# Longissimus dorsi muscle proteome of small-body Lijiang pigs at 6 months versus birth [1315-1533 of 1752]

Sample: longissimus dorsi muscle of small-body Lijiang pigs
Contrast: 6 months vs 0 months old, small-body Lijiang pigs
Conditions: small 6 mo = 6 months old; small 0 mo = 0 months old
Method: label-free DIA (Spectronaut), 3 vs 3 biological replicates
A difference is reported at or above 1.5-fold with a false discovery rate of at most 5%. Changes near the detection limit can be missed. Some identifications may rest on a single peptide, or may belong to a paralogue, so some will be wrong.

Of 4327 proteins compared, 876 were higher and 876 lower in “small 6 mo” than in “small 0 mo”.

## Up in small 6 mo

| gene | accession | protein | fold | replicates agreeing |
| --- | --- | --- | --- | --- |
| TMX4 | ENSSSCP00000021242.2 | thioredoxin related transmembrane protein 4 | 1.8× | 3/3 |
| PSMA5 | ENSSSCP00000007285.4 | proteasome 20S subunit alpha 5 | 1.8× | 3/3 |
| SAFB2 | ENSSSCP00000035750.1 | scaffold attachment factor B2 | 1.8× | 2/2 |
| DNAJB1 | ENSSSCP00000039721.3 | DnaJ heat shock protein family (Hsp40) member B1 | 1.8× | 3/3 |
| VTA1 | ENSSSCP00000004472.3 | vesicle trafficking 1 | 1.8× | 3/3 |
| IDE | ENSSSCP00000011159.3 | insulin degrading enzyme | 1.8× | 3/3 |
| CUL3 | ENSSSCP00000038142.2 | cullin 3 | 1.8× | 3/3 |
| ZFAND6 | ENSSSCP00000037649.2 | zinc finger AN1-type containing 6 | 1.8× | 3/3 |
| PSMD14 | ENSSSCP00000016841.4 | proteasome 26S subunit, non-ATPase 14 | 1.8× | 3/3 |
| SYPL1 | ENSSSCP00000076598.1 | synaptophysin like 1 | 1.8× | 3/3 |
| TMEM38A | ENSSSCP00000053847.1 | transmembrane protein 38A | 1.8× | 3/3 |
| C8G | ENSSSCP00000042850.2 | complement C8 gamma chain | 1.8× | 2/2 |
| ENSSSCP00000061845.1 | ENSSSCP00000061845.1 |  | 1.8× | 3/3 |
| DENR | ENSSSCP00000010450.3 | density regulated re-initiation and release factor | 1.8× | 3/3 |
| FDPS | ENSSSCP00000006940.2 | farnesyl diphosphate synthase | 1.8× | 3/3 |
| TBC1D24 | ENSSSCP00000033433.1 | TBC1 domain family member 24 | 1.8× | 2/2 |
| IER3IP1 | ENSSSCP00000078433.1 | immediate early response 3 interacting protein 1 | 1.8× | 3/3 |
| PIP4P1 | ENSSSCP00000035302.1 | phosphatidylinositol-4,5-bisphosphate 4-phosphatase 1 | 1.8× | 3/3 |
| COPS7A | ENSSSCP00000000737.3 | COP9 signalosome subunit 7A | 1.8× | 3/3 |
| TNNI1 | ENSSSCP00000021295.4 | troponin I1, slow skeletal type | 1.8× | 3/3 |
| MYPN | ENSSSCP00000047285.2 | myopalladin | 1.8× | 3/3 |
| WDR13 | ENSSSCP00000026037.2 | WD repeat domain 13 | 1.8× | 3/3 |
| ADH5 | ENSSSCP00000009795.3 |  | 1.8× | 3/3 |
| UBE2G1 | ENSSSCP00000018938.3 | ubiquitin conjugating enzyme E2 G1 | 1.8× | 3/3 |
| TBC1D17 | ENSSSCP00000003465.3 | TBC1 domain family member 17 | 1.8× | 3/3 |
| FAM114A2 | ENSSSCP00000018089.3 | family with sequence similarity 114 member A2 | 1.8× | 3/3 |
| ENSSSCP00000002579.2 | ENSSSCP00000002579.2 |  | 1.8× | 3/3 |
| PELO | ENSSSCP00000017892.4 | pelota mRNA surveillance and ribosome rescue factor | 1.8× | 3/3 |
| COPS7B | ENSSSCP00000031453.2 | COP9 signalosome subunit 7B | 1.8× | 3/3 |
| UBR1 | ENSSSCP00000033649.1 | ubiquitin protein ligase E3 component n-recognin 1 | 1.8× | 3/3 |
| TMCC1 | ENSSSCP00000055581.1 | transmembrane and coiled-coil domain family 1 | 1.8× | 3/3 |
| COPS5 | ENSSSCP00000006614.4 | COP9 signalosome subunit 5 | 1.8× | 3/3 |
| PSMC6 | ENSSSCP00000036377.2 | proteasome 26S subunit, ATPase 6 | 1.8× | 3/3 |
| WNK1 | ENSSSCP00000042408.2 | WNK lysine deficient protein kinase 1 | 1.8× | 3/3 |
| ZER1 | ENSSSCP00000006063.2 | zyg-11 related cell cycle regulator | 1.8× | 3/3 |
| HBS1L | ENSSSCP00000055639.3 | HBS1 like translational GTPase | 1.8× | 3/3 |
| VPS37C | ENSSSCP00000036254.1 | VPS37C subunit of ESCRT-I | 1.8× | 3/3 |
| PLEC | ENSSSCP00000049773.2 | plectin | 1.8× | 3/3 |
| F8 | ENSSSCP00000029651.2 | MAGUK p55 scaffold protein 1 | 1.8× | 3/3 |
| SLC7A6OS | ENSSSCP00000039638.1 | solute carrier family 7 member 6 opposite strand | 1.8× | 3/3 |
| RMC1 | ENSSSCP00000021385.3 | regulator of MON1-CCZ1 | 1.7× | 3/3 |
| OGA | ENSSSCP00000031980.1 | O-GlcNAcase | 1.7× | 3/3 |
| HCLS1 | ENSSSCP00000012658.4 | hematopoietic cell-specific Lyn substrate 1 | 1.7× | 3/3 |
| C19orf12 | ENSSSCP00000035328.3 | chromosome 6 C19orf12 homolog | 1.7× | 3/3 |
| NT5C1A | ENSSSCP00000072840.1 | 5'-nucleotidase, cytosolic IA | 1.7× | 3/3 |
| DBI | P12026 | Acyl-CoA-binding protein | 1.7× | 3/3 |
| PPP5C | ENSSSCP00000003354.3 | protein phosphatase 5 catalytic subunit | 1.7× | 3/3 |
| ENSSSCP00000036496.1 | ENSSSCP00000036496.1 | proteasome assembly chaperone 2 | 1.7× | 3/3 |
| MAP2K2 | ENSSSCP00000029885.3 | mitogen-activated protein kinase kinase 2 | 1.7× | 3/3 |
| PIN1 | ENSSSCP00000024945.1 | peptidylprolyl cis/trans isomerase, NIMA-interacting 1 | 1.7× | 3/3 |
| TBC1D1 | ENSSSCP00000019456.3 | TBC1 domain family member 1 | 1.7× | 2/2 |
| ACOX3 | ENSSSCP00000009299.4 | acyl-CoA oxidase 3, pristanoyl | 1.7× | 3/3 |
| TPRG1L | ENSSSCP00000061497.1 | tumor protein p63 regulated 1 like | 1.7× | 3/3 |
| DCTN4 | ENSSSCP00000024337.3 | dynactin subunit 4 | 1.7× | 3/3 |
| ACTR5 | ENSSSCP00000007827.4 | actin related protein 5 | 1.7× | 2/2 |
| USP15 | ENSSSCP00000077815.1 | ubiquitin specific peptidase 15 | 1.7× | 3/3 |
| PDAP1 | ENSSSCP00000058197.2 | PDGFA associated protein 1 | 1.7× | 3/3 |
| BLVRA | ENSSSCP00000017746.3 | biliverdin reductase A | 1.7× | 3/3 |
| PSMD7 | ENSSSCP00000042215.1 | proteasome 26S subunit, non-ATPase 7 | 1.7× | 3/3 |
| ENSSSCP00000031657.2 | ENSSSCP00000031657.2 |  | 1.7× | 3/3 |
| NLE1 | ENSSSCP00000027429.3 | notchless homolog 1 | 1.7× | 3/3 |
| ZYG11B | ENSSSCP00000004173.3 | zyg-11 family member B, cell cycle regulator | 1.7× | 3/3 |
| STAT5B | ENSSSCP00000018443.3 | signal transducer and activator of transcription 5B | 1.7× | 3/3 |
| HINT3 | ENSSSCP00000037637.1 | histidine triad nucleotide binding protein 3 | 1.7× | 3/3 |
| NAPG | ENSSSCP00000074388.1 | NSF attachment protein gamma | 1.7× | 3/3 |
| EMC1 | ENSSSCP00000023646.3 | ER membrane protein complex subunit 1 | 1.7× | 3/3 |
| ACSL3 | ENSSSCP00000039457.1 | acyl-CoA synthetase long chain family member 3 | 1.7× | 3/3 |
| UBR4 | ENSSSCP00000003786.4 | ubiquitin protein ligase E3 component n-recognin 4 | 1.7× | 3/3 |
| DUSP28 | ENSSSCP00000053340.1 | dual specificity phosphatase 28 | 1.7× | 3/3 |
| MANF | ENSSSCP00000038233.2 | mesencephalic astrocyte derived neurotrophic factor | 1.7× | 3/3 |
| CUL4A | ENSSSCP00000070119.2 | cullin 4A | 1.7× | 3/3 |
| STXBP3 | ENSSSCP00000007298.4 | syntaxin binding protein 3 | 1.7× | 3/3 |
| HSPB3 | ENSSSCP00000038035.1 | heat shock protein family B (small) member 3 | 1.7× | 3/3 |
| KPNA4 | ENSSSCP00000047183.1 | karyopherin subunit alpha 4 | 1.7× | 3/3 |
| TTC9 | ENSSSCP00000024600.3 | tetratricopeptide repeat domain 9 | 1.7× | 2/2 |
| ALDH16A1 | ENSSSCP00000003435.4 | aldehyde dehydrogenase 16 family member A1 | 1.7× | 3/3 |
| CZIB | ENSSSCP00000004166.2 | CXXC motif containing zinc binding protein | 1.7× | 3/3 |
| COPS2 | ENSSSCP00000005012.5 | COP9 signalosome subunit 2 | 1.7× | 3/3 |
| RNF170 | ENSSSCP00000055094.1 | ring finger protein 170 | 1.7× | 3/3 |
| NCLN | ENSSSCP00000014322.2 | nicalin | 1.7× | 3/3 |
| NUDCD2 | ENSSSCP00000045811.2 | NudC domain containing 2 | 1.7× | 3/3 |
| ENSSSCP00000038357.3 | ENSSSCP00000038357.3 |  | 1.7× | 3/3 |
| TBCC | ENSSSCP00000079702.1 | tubulin folding cofactor C | 1.7× | 3/3 |
| THUMPD2 | ENSSSCP00000032515.1 | THUMP domain containing 2 | 1.7× | 2/2 |
| DTNA | ENSSSCP00000042105.2 | dystrobrevin alpha | 1.7× | 3/3 |
| GSK3A | ENSSSCP00000003288.4 | glycogen synthase kinase 3 alpha | 1.7× | 3/3 |
| PSMB7 | A1XQU1 | Proteasome subunit beta type-7 | 1.7× | 3/3 |
| ENSSSCP00000031543.2 | ENSSSCP00000031543.2 |  | 1.7× | 3/3 |
| UBE2K | ENSSSCP00000047545.2 | ubiquitin conjugating enzyme E2 K | 1.7× | 3/3 |
| GGPS1 | ENSSSCP00000046619.1 | geranylgeranyl diphosphate synthase 1 | 1.7× | 3/3 |
| ECPAS | ENSSSCP00000005855.4 | Ecm29 proteasome adaptor and scaffold | 1.7× | 3/3 |
| LRPAP1 | ENSSSCP00000043087.1 | LDL receptor related protein associated protein 1 | 1.7× | 3/3 |
| HEXD | ENSSSCP00000038533.1 | hexosaminidase D | 1.7× | 3/3 |
| UBE3C | ENSSSCP00000060777.2 | ubiquitin protein ligase E3C | 1.7× | 3/3 |
| EYA4 | ENSSSCP00000046340.2 | EYA transcriptional coactivator and phosphatase 4 | 1.7× | 3/3 |
| ENSSSCP00000079413.1 | ENSSSCP00000079413.1 |  | 1.7× | 3/3 |
| HERC4 | ENSSSCP00000043536.3 | HECT and RLD domain containing E3 ubiquitin protein ligase 4 | 1.7× | 3/3 |
| CELF1 | ENSSSCP00000035897.3 | CUGBP Elav-like family member 1 | 1.7× | 3/3 |
| UBFD1 | ENSSSCP00000035496.3 | ubiquitin family domain containing 1 | 1.7× | 3/3 |
| FKBP3 | ENSSSCP00000026583.2 | FKBP prolyl isomerase 3 | 1.7× | 3/3 |
| DRG2 | ENSSSCP00000069012.1 | developmentally regulated GTP binding protein 2 | 1.7× | 3/3 |
| ZBTB8OS | ENSSSCP00000019946.2 | zinc finger and BTB domain containing 8 opposite strand | 1.7× | 3/3 |
| EIF4G2 | ENSSSCP00000014250.3 | eukaryotic translation initiation factor 4 gamma 2 | 1.7× | 3/3 |
| PON2 | ENSSSCP00000016258.2 | paraoxonase 2 | 1.7× | 3/3 |
| RWDD4 | ENSSSCP00000016716.4 | RWD domain containing 4 | 1.7× | 3/3 |
| PPM1F | ENSSSCP00000010752.3 | protein phosphatase, Mg2+/Mn2+ dependent 1F | 1.7× | 3/3 |
| GSK3B | ENSSSCP00000046229.3 | glycogen synthase kinase 3 beta | 1.7× | 3/3 |
| PSMD1 | ENSSSCP00000017239.4 | proteasome 26S subunit, non-ATPase 1 | 1.7× | 3/3 |
| CYBC1 | ENSSSCP00000018144.2 | cytochrome b-245 chaperone 1 | 1.7× | 3/3 |
| PSMA6 | ENSSSCP00000002132.2 | proteasome 20S subunit alpha 6 | 1.7× | 3/3 |

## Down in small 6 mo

| id | accession | protein | fold | replicates agreeing |
| --- | --- | --- | --- | --- |
| HADHB | ENSSSCP00000009135.3 | hydroxyacyl-CoA dehydrogenase trifunctional multienzyme complex subunit beta | 1.7× | 3/3 |
| ENSSSCP00000075620.1 | ENSSSCP00000075620.1 |  | 1.7× | 3/3 |
| FBN2 | ENSSSCP00000065623.2 | fibrillin 2 | 1.7× | 3/3 |
| ENSSSCP00000010879.2 | ENSSSCP00000010879.2 |  | 1.7× | 3/3 |
| CD2AP | ENSSSCP00000001885.4 | CD2 associated protein | 1.7× | 3/3 |
| SMARCC2 | ENSSSCP00000000404.3 | SWI/SNF related, matrix associated, actin dependent regulator of chromatin subfamily c member 2 | 1.7× | 3/3 |
| MATR3 | ENSSSCP00000015258.3 | matrin 3 | 1.7× | 3/3 |
| DBN1 | ENSSSCP00000037259.2 | drebrin 1 | 1.7× | 3/3 |
| GSN | ENSSSCP00000056479.2 | gelsolin | 1.7× | 3/3 |
| HPRT1 | Q45FY6 | Hypoxanthine-guanine phosphoribosyltransferase | 1.7× | 3/3 |
| ENSSSCP00000048794.1 | ENSSSCP00000048794.1 |  | 1.7× | 3/3 |
| PLS3 | ENSSSCP00000013396.4 | plastin 3 | 1.7× | 3/3 |
| UQCR10 | ENSSSCP00000027187.1 | ubiquinol-cytochrome c reductase, complex III subunit X | 1.7× | 3/3 |
| ENSSSCP00000035829.1 | ENSSSCP00000035829.1 | adenylate kinase 4 | 1.7× | 3/3 |
| SRRM2 | ENSSSCP00000021891.3 | serine/arginine repetitive matrix 2 | 1.7× | 3/3 |
| CYC1 | ENSSSCP00000049531.1 | cytochrome c1 | 1.7× | 3/3 |
| ELP3 | ENSSSCP00000010332.4 | elongator acetyltransferase complex subunit 3 | 1.7× | 3/3 |
| ITIH3 | ENSSSCP00000012202.5 | inter-alpha-trypsin inhibitor heavy chain 3 | 1.7× | 3/3 |
| EHD4 | ENSSSCP00000022034.2 | EH domain containing 4 | 1.7× | 3/3 |
| SDHA | Q0QF01 | Succinate dehydrogenase [ubiquinone] flavoprotein subunit, mitochondrial | 1.7× | 3/3 |
| OCIAD1 | ENSSSCP00000075257.1 | OCIA domain containing 1 | 1.7× | 3/3 |
| BORCS5 | ENSSSCP00000038838.2 | BLOC-1 related complex subunit 5 | 1.7× | 3/3 |
| COMT | ENSSSCP00000010805.4 | catechol-O-methyltransferase | 1.7× | 3/3 |
| ELAVL1 | ENSSSCP00000014443.2 | ELAV like RNA binding protein 1 | 1.7× | 3/3 |
| ENSSSCP00000046689.2 | ENSSSCP00000046689.2 | ubiquitin related modifier 1 | 1.7× | 3/3 |
| EMILIN1 | ENSSSCP00000009122.5 | elastin microfibril interfacer 1 | 1.7× | 3/3 |
| CD34 | ENSSSCP00000038479.2 | CD34 molecule | 1.7× | 3/3 |
| RAE1 | A5GFN6 | mRNA export factor | 1.7× | 3/3 |
| FUCA1 | ENSSSCP00000025754.2 | alpha-L-fucosidase 1 | 1.7× | 3/3 |
| ENSSSCP00000048226.2 | ENSSSCP00000048226.2 | NADH:ubiquinone oxidoreductase subunit V3 | 1.7× | 3/3 |
| NDUFAB1 | ENSSSCP00000040903.1 | NADH:ubiquinone oxidoreductase subunit AB1 | 1.7× | 3/3 |
| ENSSSCP00000024062.3 | ENSSSCP00000024062.3 | glutamine amidotransferase class 1 domain containing 3 | 1.7× | 3/3 |
| THOC1 | ENSSSCP00000022290.2 | THO complex 1 | 1.7× | 2/2 |
| AHCYL2 | ENSSSCP00000017552.4 | adenosylhomocysteinase like 2 | 1.7× | 3/3 |
| CD93 | ENSSSCP00000007579.3 | CD93 molecule | 1.7× | 3/3 |
| SF1 | ENSSSCP00000049141.3 | splicing factor 1 | 1.7× | 3/3 |
| SAP18 | ENSSSCP00000022676.2 | Sin3A associated protein 18 | 1.7× | 3/3 |
| SRRT | ENSSSCP00000023704.3 | serrate, RNA effector molecule | 1.7× | 3/3 |
| ENSSSCP00000079760.1 | ENSSSCP00000079760.1 |  | 1.7× | 3/3 |
| ENSSSCP00000034497.1 | ENSSSCP00000034497.1 |  | 1.7× | 2/2 |
| COX5B | Q5S3G4 | Cytochrome c oxidase subunit 5B, mitochondrial | 1.7× | 3/3 |
| TUBB | Q767L7 | Tubulin beta chain | 1.7× | 3/3 |
| SMAP1 | ENSSSCP00000004618.3 | small ArfGAP 1 | 1.7× | 3/3 |
| HDGFL2 | ENSSSCP00000014360.3 | HDGF like 2 | 1.7× | 2/2 |
| COX5A | ENSSSCP00000020264.1 | cytochrome c oxidase subunit 5A | 1.7× | 3/3 |
| SNU13;pep | ENSSSCP00000000064.3 |  | 1.7× | 3/3 |
| TFAM | Q5D144 | Transcription factor A, mitochondrial | 1.7× | 3/3 |
| VDAC3 | ENSSSCP00000063205.1 | voltage dependent anion channel 3 | 1.7× | 3/3 |
| HNRNPH1 | ENSSSCP00000020174.4 | heteroous nuclear ribonucleoprotein H1 | 1.7× | 3/3 |
| MRPS11 | ENSSSCP00000031627.1 | mitochondrial ribosomal protein S11 | 1.6× | 2/2 |
| MAP4K4 | ENSSSCP00000042726.2 | mitogen-activated protein kinase kinase kinase kinase 4 | 1.6× | 3/3 |
| GNG10 | ENSSSCP00000072165.1 | G protein subunit gamma 10 | 1.6× | 3/3 |
| CSTF2 | ENSSSCP00000022308.1 | cleavage stimulation factor subunit 2 | 1.6× | 3/3 |
| ENSSSCP00000080434.1 | ENSSSCP00000080434.1 |  | 1.6× | 3/3 |
| RUVBL2 | ENSSSCP00000037414.2 | RuvB like AAA ATPase 2 | 1.6× | 3/3 |
| ENSSSCP00000041085.2 | ENSSSCP00000041085.2 |  | 1.6× | 3/3 |
| DPH5 | ENSSSCP00000080610.1 | diphthamide biosynthesis 5 | 1.6× | 3/3 |
| SYNGR1 | ENSSSCP00000024998.4 | synaptogyrin 1 | 1.6× | 2/2 |
| C11orf58 | ENSSSCP00000042351.2 | chromosome 2 C11orf58 homolog | 1.6× | 3/3 |
| LIMCH1 | ENSSSCP00000045345.3 | LIM and calponin homology domains 1 | 1.6× | 3/3 |
| CRIP2 | ENSSSCP00000060786.2 | cysteine rich protein 2 | 1.6× | 3/3 |
| RBM14 | ENSSSCP00000051211.1 | RNA binding motif protein 14 | 1.6× | 3/3 |
| ACTN4 | ENSSSCP00000003207.3 | actinin alpha 4 | 1.6× | 3/3 |
| ACOT13 | ENSSSCP00000048575.1 | acyl-CoA thioesterase 13 | 1.6× | 3/3 |
| APOOL | ENSSSCP00000029378.3 | apolipoprotein O like | 1.6× | 3/3 |
| PTGIS | ENSSSCP00000007951.4 | prostaglandin I2 synthase | 1.6× | 3/3 |
| TOMM70 | ENSSSCP00000065385.1 | translocase of outer mitochondrial membrane 70 | 1.6× | 3/3 |
| MRPL45 | ENSSSCP00000023219.2 | mitochondrial ribosomal protein L45 | 1.6× | 3/3 |
| CSTF1 | ENSSSCP00000054983.1 | cleavage stimulation factor subunit 1 | 1.6× | 3/3 |
| PLIN3 | ENSSSCP00000031421.2 | perilipin 3 | 1.6× | 3/3 |
| MCM7 | ENSSSCP00000050669.1 | minichromosome maintenance complex component 7 | 1.6× | 2/2 |
| CDK5RAP3 | ENSSSCP00000018572.3 | CDK5 regulatory subunit associated protein 3 | 1.6× | 3/3 |
| DCAKD | ENSSSCP00000018372.2 | dephospho-CoA kinase domain containing | 1.6× | 3/3 |
| RALY | ENSSSCP00000032559.2 | RALY heteroous nuclear ribonucleoprotein | 1.6× | 3/3 |
| GTF2I | ENSSSCP00000008247.3 | ral transcription factor IIi | 1.6× | 3/3 |
| ACADM | P41367 | Medium-chain specific acyl-CoA dehydrogenase, mitochondrial | 1.6× | 3/3 |
| COQ5 | ENSSSCP00000010569.3 | coenzyme Q5, methyltransferase | 1.6× | 3/3 |
| ACBD3 | ENSSSCP00000025978.2 | acyl-CoA binding domain containing 3 | 1.6× | 3/3 |
| MRPS26 | ENSSSCP00000007627.4 | mitochondrial ribosomal protein S26 | 1.6× | 3/3 |
| ZYX | ENSSSCP00000017443.2 | zyxin | 1.6× | 3/3 |
| CALD1 | ENSSSCP00000019501.3 | caldesmon 1 | 1.6× | 3/3 |
| ARMC10 | ENSSSCP00000020280.3 | armadillo repeat containing 10 | 1.6× | 3/3 |
| RBM8A | ENSSSCP00000023758.2 | RNA binding motif protein 8A | 1.6× | 3/3 |
| CNN2 | ENSSSCP00000027795.4 | calponin 2 | 1.6× | 3/3 |
| SNRNP200 | ENSSSCP00000008677.4 | small nuclear ribonucleoprotein U5 subunit 200 | 1.6× | 3/3 |
| RPLP1 | ENSSSCP00000005345.2 | ribosomal protein lateral stalk subunit P1 | 1.6× | 3/3 |
| SH3GL1 | ENSSSCP00000014357.3 | SH3 domain containing GRB2 like 1, endophilin A2 | 1.6× | 3/3 |
| ATP2B4 | ENSSSCP00000044440.1 | ATPase plasma membrane Ca2+ transporting 4 | 1.6× | 3/3 |
| EFHD1 | ENSSSCP00000017258.3 | EF-hand domain family member D1 | 1.6× | 2/2 |
| FECH | ENSSSCP00000050924.1 | ferrochelatase | 1.6× | 3/3 |
| SNRNP70 | ENSSSCP00000043949.3 | small nuclear ribonucleoprotein U1 subunit 70 | 1.6× | 3/3 |
| SEC31A | ENSSSCP00000009858.4 | SEC31 homolog A, COPII coat complex component | 1.6× | 3/3 |
| UQCRB | ENSSSCP00000033604.3 | ubiquinol-cytochrome c reductase binding protein | 1.6× | 3/3 |
| HNRNPD | ENSSSCP00000009863.3 | heteroous nuclear ribonucleoprotein D | 1.6× | 3/3 |
| CAPRIN1 | ENSSSCP00000054708.3 | cell cycle associated protein 1 | 1.6× | 3/3 |
| CBX3 | ENSSSCP00000017701.3 | chromobox 3 | 1.6× | 3/3 |
| ETFDH | ENSSSCP00000058340.2 | electron transfer flavoprotein dehydrogenase | 1.6× | 3/3 |
| ABRAXAS2 | ENSSSCP00000011447.3 | abraxas 2, BRISC complex subunit | 1.6× | 3/3 |
| COX7A1 | Q8SPJ9 | Cytochrome c oxidase subunit 7A1, mitochondrial | 1.6× | 3/3 |
| MSI2 | ENSSSCP00000030486.3 | musashi RNA binding protein 2 | 1.6× | 3/3 |
| ITGB1 | ENSSSCP00000011838.2 | integrin subunit beta 1 | 1.6× | 3/3 |
| RAB7A | ENSSSCP00000032899.2 | RAB7A, member RAS onco family | 1.6× | 3/3 |
| LSM8 | ENSSSCP00000017606.2 | LSM8 homolog, U6 small nuclear RNA associated | 1.6× | 3/3 |
| DHRS11 | ENSSSCP00000065168.2 | dehydrogenase/reductase 11 | 1.6× | 3/3 |
| SDF2 | ENSSSCP00000018831.2 | stromal cell derived factor 2 | 1.6× | 3/3 |
| TANGO2 | ENSSSCP00000062143.1 | transport and golgi organization 2 homolog | 1.6× | 3/3 |
| DDX39B | Q29024 | Spliceosome RNA helicase DDX39B | 1.6× | 3/3 |
| HCCS | ENSSSCP00000012890.3 | holocytochrome c synthase | 1.6× | 3/3 |
| ECHDC3 | ENSSSCP00000011859.4 | enoyl-CoA hydratase domain containing 3 | 1.6× | 3/3 |